HexCer 18:0;O3/24:2

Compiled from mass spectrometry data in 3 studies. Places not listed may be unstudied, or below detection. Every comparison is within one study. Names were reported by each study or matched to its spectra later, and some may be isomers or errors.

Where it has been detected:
skeletal muscle (Danio rerio) [1 study]
dorsolateral prefrontal cortex (Homo sapiens) [1 study]
optic chiasm (Xenopus laevis) [1 study]